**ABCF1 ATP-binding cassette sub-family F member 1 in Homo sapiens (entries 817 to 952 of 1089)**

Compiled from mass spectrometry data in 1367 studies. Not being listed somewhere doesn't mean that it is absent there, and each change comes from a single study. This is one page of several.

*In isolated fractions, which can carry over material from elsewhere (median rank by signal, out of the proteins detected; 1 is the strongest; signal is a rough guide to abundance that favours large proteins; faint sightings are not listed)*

• HD-MB03 cells, nucleus  #480 of 2200 (1 study)
• NGP cells, plasma membrane  #770 of 5500 (1 study)
• rhabdomyosarcoma cells, membranes  #720 of 4500 (1 study)
• HEK293 cells, nucleoplasm  #660 of 3700 (2 studies, 390 to 920)
• HEK293F cells, cytoplasm  #830 of 5700 (1 study)
• U937 cells, culture medium  #510 of 2100 (1 study)
• SK-BR-3 cells, membranes  #560 of 2500 (1 study)
• MEG-01 cells, secretome  #540 of 2300 (1 study)
• MDS-L cells, nucleus  #560 of 2400 (1 study)
• HT-1197 cells, amyloid fraction  #440 of 1500 (1 study)
• MDA-MB-231 cells, cytosol  #740 of 4200 (1 study)
• HCT116 cells, cytoplasm  #630 of 3000 (2 studies, 370 to 880)
• HepG2 cells, mitochondria  #470 of 1700 (1 study)
• naive pluripotent stem cells, chromatin  #870 of 5600 (1 study)
• iPSC-derived cortical neurons, insoluble fraction  #660 of 3200 (1 study)
• BEAS-2B cells, cytoplasm  #720 of 3800 (1 study)
• PNT2 cells, membranes  #660 of 3000 (1 study)
• kidney organoids, cellular fraction  #770 of 4100 (1 study)
• HEK293T cells, extracellular vesicles  #780 of 4200 (1 study)
• 16HBE14o- cells, microvesicles  #770 of 3800 (1 study)
• glioblastoma cells, mitochondria-associated membranes  #1100 of 7500 (1 study)
• COLO 205 cells, extracellular vesicles  #600 of 2100 (1 study)
• foreskin fibroblasts, cytoplasm  #1000 of 5900 (1 study)
• MM.1S cells, cell surface  #710 of 2900 (1 study)
• KE-37 cells, centrosomes  #740 of 3000 (1 study)
• HEK293T cells, FUS droplets  #660 of 2400 (1 study)
• HCT116 cells, nucleus  #710 of 2700 (3 studies, 360 to 1000)
• HEK293F cells, cytosol  #740 of 2900 (1 study)
• HEK293 cells, exported nanoparticle-condensate complexes  #710 of 2500 (1 study)
• iPSC-derived cardiac fibroblast matrix, decellularized extracellular matrix  #1100 of 5700 (1 study)
• HBEC34-KT cells, culture medium  #1000 of 5000 (1 study)
• ascites, extracellular vesicles  #820 of 2900 (1 study)
• iPSC-derived astrocytes, extracellular vesicles (Homo sapiens with JC polyomavirus)  #910 of 3600 (1 study)
• HEK293 cells, soluble fraction  #1000 of 4300 (1 study)
• MDA-MB-231 cells, membranes  #1000 of 4300 (1 study)
• engineered vascular tissue, soluble extract  #1400 of 8100 (1 study)
• Jurkat cells, extracellular vesicles  #1100 of 4600 (1 study)
• kidney organoids, extracellular matrix  #980 of 3500 (1 study)
• NCCIT cells, membranes  #1000 of 3400 (1 study)
• LNCaP cells, extracellular vesicles  #1100 of 3800 (1 study)
• metastatic melanoma tissue, extracellular vesicles  #1400 of 6000 (1 study)
• 16HBE14o- cells, microvesicles (Homo sapiens with Mycobacteroides abscessus)  #1200 of 4500 (1 study)
• PC-3 cells, membranes  #1300 of 4600 (1 study)
• neuroblastoma xenograft, plasma membrane  #1300 of 4400 (1 study)
• NLF cells, plasma membrane  #1300 of 4300 (1 study)
• HEK293 cells, mitochondria  #1700 of 7000 (2 studies, 1600 to 1700)
• HEK293T cells, microsomes  #1500 of 5600 (1 study)
• A549 cells, early endosomes (Homo sapiens with Influenza A virus)  #1800 of 7400 (1 study)
• fibroblasts, nucleus  #1800 of 6600 (1 study)
• fibroblasts, nucleus (Homo sapiens with Murine respirovirus)  #1900 of 6600 (1 study)

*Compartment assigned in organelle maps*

• cytosol, including cytoskeleton  HCC827 cells, MCF7 cells, NCI-H322 cells, U251 cells

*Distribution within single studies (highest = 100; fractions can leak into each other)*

• MDA-MB-468 cells 100, MDA-MB-231 cells 92, HCC1599 cells 68, BT-549 cells 65, down to HCC2157 cells 41
• induced pluripotent stem cells 100, neural progenitor cells 39, cortical neurons 19
• HT-29 cells 100, induced pluripotent stem cells 100, RKO cells 53
• KG-1 cells 100, Mono-Mac-6 cells 97, MM6 cells 89, UT-7 cells 89, down to THP-1 cells 44
• SK-BR-3 cells membranes 100, PNT2 cells membranes 90, Caco-2 cells membranes 33
• SK-N-AS cells 100, HEK293T cells 73, CAL-33 cells 69, Jurkat cells 37
• Hep3B cells 100, PLC/PRF/5 cells 87, PH5CH hepatocytes 60, HepG2 cells 58, down to SNU-182 cells 27
• A431 cells 100, K562 cells 57, NCI-H1975 cells 47, SK-MEL-147 cells 38, down to Jurkat cells 21
• SW1990 cells 100, PANC-1 cells 63, HPAC cells 38, MIA PaCa-2 cells 37, down to Panc 10.05 cells 26
• Hep3B cells 100, PLC/PRF/5 cells 87, PH5CH-LTm cells 60, PH5CH cells 60, down to SNU-182 cells 27
• NCI-H23 cells culture medium 100, NCI-H1975 cells culture medium 35, NCI-H1437 cells culture medium 34
• GIN28 cells 100, GIN8 cells 81, GIN31 cells 73, astrocytes 32
• PANC-1 cells 100, PANC-1 and stellate cell co-culture 88, pancreatic stellate cells 5
• CaOV3 cells 100, NIH:OVCAR-3 cells 73, KURAMOCHI cells 57, A2780 cells 54, down to IGROV1 cells 32
• bone marrow reticulocytes 100, reticulocytes 47
• fractions of neural stem cells: nucleus 100, cytosol 48, whole 46
• fractions of HEK293T cells: whole 100, microsomes 60, SEC61b-positive ER membrane vesicles 41
• fractions of MDA-MB-231 cells: small extracellular vesicles 100, blebbisomes 47, motile vesicles 38, large extracellular vesicles 19

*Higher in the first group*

• human A1847 ovarian cancer cells | thalidomide-degrader-resistant vs parental | 1.6× (n=4)
• ascending colon biopsies from pediatric patients | Crohn's disease affected area vs control | 1.6× (n=32)
• concentrated conditioned medium of human bone marrow-derived multipotent stromal cells cultured in serum-free medium | CHIR99021 vs untreated | 1.9× (n=4)
• concentrated conditioned medium of human bone marrow-derived multipotent stromal cells cultured in serum-free medium | CHIR99021 plus IFN-gamma vs untreated | 1.8× (n=4)
• human bone marrow reticulocytes vs human circulating reticulocytes isolated from peripheral blood | bone marrow (immature) reticulocytes vs circulating reticulocytes | 2.1× (n=4)
• surgically resected breast tissue from patients with triple-negative breast cancer | triple-negative breast tumor vs matched adjacent non-tumor tissue | 1.6× (n=9)
• human Calu-3 cells | SARS-CoV-2 infection (24 h) vs mock | 1.5× (n=3)
• human CHLA-10 Ewing sarcoma cells with doxycycline-inducible EWSR1-FLI1 shRNA | doxycycline-induced EWSR1-FLI1 knockdown vs untreated | 1.5× (n=3)
• primary chronic lymphocytic leukemia B cells from peripheral blood of patients, cultured ex vivo | 48 h after BCR stimulation vs before stimulation | 1.6× (n=6)
• primary chronic lymphocytic leukemia B cells from peripheral blood of patients, cultured ex vivo | 96 h after BCR stimulation vs before stimulation | 1.8× (n=6)
• patient-derived GNS166 glioma stem cells cultured as adherent neural stem cell cultures | 5 µM FRB44 vs untreated | 1.7× (n=4)
• immature hepatocytes (day 16 of differentiation) derived from human embryonic stem cells | HNF4A DNA-binding domain deletion vs wild type, at day 16 | 1.9× (n=4)
• human HT-29 colorectal adenocarcinoma cells | 50 µM mitragynine (24 h) vs DMSO vehicle | 1.7× (n=5)
• intestinal biopsies (ileum or colon) from newly diagnosed, treatment-naive patients and healthy controls | Crohn's disease vs healthy control | 1.5× (n=67)
• small extracellular vesicles from the supernatant of human iPSC-derived astrocytes | TNFα and IL-1β stimulation (14 days) vs unstimulated | 1.6× (n=5)
• human Ff-I01 iPSCs differentiated into hepatocyte-like cells in 2D culture | day 4 of differentiation vs day 0 iPSCs | 1.9× (n=2)
• human Ff-I01 iPSCs differentiated into hepatocyte-like cells in 2D culture | day 21 of differentiation vs day 0 iPSCs | 1.5× (n=3)
• immortalized human KM155C25 skeletal muscle satellite cells | differentiation day 4 (96 h) vs proliferating myoblasts (day -1) | 1.4× (n=3)
• liver tissue from patients with hepatocellular carcinoma | hepatocellular carcinoma tumor vs adjacent non-tumor tissue | 1.7× (n=124)
• fresh-frozen tumour tissue from patients with liver or bile duct cancers | hepatocellular carcinoma vs intrahepatic cholangiocarcinoma on normal liver | 1.9× (n=6)
• membrane proteins from human lung adenocarcinoma cell lines | CL1-5 cell line vs CL1-0 cell line | 1.6× (n=3)
• laser-microdissected cells from FFPE lymph node tissue of a patient with composite lymphoma | classical Hodgkin lymphoma cells vs germinal centre B cells | 2.1× (n=4, technical repeats)
• human MCF7 breast cancer cells | tamoxifen-resistant (TAMR) vs parental, both serum-starved and unstimulated | 1.6× (n=3)
• human MDA-MB-231 breast cancer cells vs human MCF-10A breast epithelial cells | MDA-MB-231 triple-negative breast cancer cells vs non-tumorigenic MCF-10A cells | 1.9× (n=9)
• pancreatic cells differentiated in vitro from human embryonic stem cell line HUES8 | day 59 duct-like organoids vs day 13 pancreatic progenitors | 1.3× (n=3)
• human U937 promonocytic cells | DON vs untreated | 1.3× (n=3)
• human U937 promonocytic cells | DON plus prostratin vs untreated | 1.4× (n=3)

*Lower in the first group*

• human 22Rv1 prostate cancer cells vs human RWPE-1 benign prostate epithelial cells | 22Rv1 prostate cancer cells vs benign RWPE-1 cells, both in MEM | 2.9× (n=3)
• chronically stimulated human primary CD8+ T cells expanded in culture | TWS119 (7 µmol/L) vs DMSO | 3.1× (n=3)
• human cerebral organoids derived from stem cells | day 25 vs day 0 of differentiation | 1.4× (n=4)
• human cerebral organoids derived from stem cells | day 43 vs day 0 of differentiation | 1.4× (n=4)
• human cerebral organoids derived from stem cells | day 70 vs day 0 of differentiation | 1.5× (n=4)
• human cerebral organoids derived from stem cells | day 120 vs day 0 of differentiation | 1.4× (n=4)
• 10-week cortical organoids differentiated from human induced pluripotent stem cells vs human induced pluripotent stem cells (UCLiOO017-A-1 line) | cortical organoids (IDMA medium) vs undifferentiated iPSCs | 2.5× (n=3)
• 10-week cortical organoids differentiated from human induced pluripotent stem cells vs human induced pluripotent stem cells (UCLiOO017-A-1 line) | cortical organoids (BrainPhys medium) vs undifferentiated iPSCs | 2.6× (n=3)
• human neocortex-derived neuroepithelial stem cell cultures | 30 days of differentiation vs undifferentiated stem cells | 1.8× (n=3)
• human neocortex-derived neuroepithelial stem cell cultures | 60 days of differentiation vs undifferentiated stem cells | 1.5× (n=3)
• human neocortex-derived neuroepithelial stem cell cultures | 120 days of differentiation vs undifferentiated stem cells | 1.8× (n=2)
• embryoid bodies differentiated from human HS980 embryonic stem cells vs human HS980 embryonic stem cells | embryoid body differentiation vs undifferentiated stem cells | 1.5× (n=3)
• esophageal epithelial biopsies from adults | eosinophilic esophagitis vs healthy control | 1.6× (n=10)
• human HCT116 colorectal cancer cells | miR-497-5p mimic vs negative control mimic | 1.7× (n=3)
• human HEK293T cells | DMAC1 knockout vs wild type | 1.9× (n=3)
• AIFM1 complex size-exclusion fractions (100-200 kDa) of lysates from human HEK293T cells | AIFM1 knockout vs wild type | quantified only in Wild type (n=4)
• human HEK293T cells | cysteine-free medium vs complete medium (24 h) | 1.9× (n=4)
• human induced pluripotent stem cells undergoing hepatogenic differentiation | day 12 of hepatogenic differentiation vs day 0 undifferentiated | 1.9× (n=4)
• human induced pluripotent stem cells undergoing hepatogenic differentiation | day 12 of HC3X differentiation vs day 0 undifferentiated | 2.1× (n=4)
• human induced pluripotent stem cells undergoing hepatogenic differentiation | day 20 of HC3X differentiation vs day 0 undifferentiated | 2.6× (n=4)
• hepatic progenitor cells (day 9 of differentiation) derived from human embryonic stem cells | HNF4A DNA-binding domain deletion vs wild type, at day 9 | 1.7× (n=4)
• 3D spheroids of primary human hepatocytes | serum-free substitute vs fetal bovine serum at seeding, 3 weeks culture | 1.7× (n=4)
• human HL-60 cells | ATRA (10 µM, 72 h) vs no ATRA, wild type | 1.7× (n=2)
• human HT-1080 fibrosarcoma cells | miR-940 overexpression vs control pre-miR transfection | 1.8× (n=4)
• human Huh7 hepatoma cells | SARS-CoV infection (24 h) vs mock | 1.4× (n=3)
• human IMR-32 neuroblastoma cells stably transduced with shRNA lentivirus | PHLDA1 silencing vs control shRNA | 1.5× (n=5)
• H9 human embryonic stem cells differentiating into induced neurons by NGN2 induction | day 1 vs day 0 of neuronal differentiation | 2.5× (n=2)
• H9 human embryonic stem cells differentiating into induced neurons by NGN2 induction | day 2 vs day 0 of neuronal differentiation | 3.9× (n=2)
• H9 human embryonic stem cells differentiating into induced neurons by NGN2 induction | day 4 vs day 0 of neuronal differentiation | 3.9× (n=2)
• H9 human embryonic stem cells differentiating into induced neurons by NGN2 induction | day 6 vs day 0 of neuronal differentiation | 3.2× (n=2); this study has 3 more such comparisons
• human iPSC-derived NGN2-induced glial-free excitatory neurons (igNeurons) differentiated from iPSCs | 9 days of differentiation vs undifferentiated iPSCs | 4.2× (n=3)
• human iPSC-derived NGN2-induced glial-free excitatory neurons (igNeurons) differentiated from iPSCs | day 15 vs day 9 of differentiation | 1.6× (n=3)
• human iPSC-derived NGN2-induced glial-free excitatory neurons (igNeurons) differentiated from iPSCs | day 40 neurons vs undifferentiated iPSCs | 12× (n=3)
• human iPSC-derived cells carrying doxycycline-inducible NGN2, cultured feeder-free | day 7 of neuronal induction vs undifferentiated iPSCs | 1.8× (n=3)
• human iPSC-derived cells carrying doxycycline-inducible NGN2, cultured feeder-free | day 14 of neuronal induction vs undifferentiated iPSCs | 1.7× (n=3)
• human iPSC-derived endothelial cells vs human induced pluripotent stem cells | iPSC-derived endothelial cells (day 21) vs undifferentiated iPSCs | 1.8× (n=3)
• human KOLF2.1J iPSCs differentiated into neurons in culture | day 7 of neuronal differentiation vs undifferentiated iPSCs | 1.8× (n=5)
• human KOLF2.1J iPSCs differentiated into neurons in culture | day 10 of neuronal differentiation vs undifferentiated iPSCs | 2.3× (n=5)
• human KOLF2.1J iPSCs differentiated into neurons in culture | day 14 of neuronal differentiation vs undifferentiated iPSCs | 2.8× (n=5)
• human KOLF2.1J iPSCs differentiated into neurons in culture | day 21 of neuronal differentiation vs undifferentiated iPSCs | 2.9× (n=5)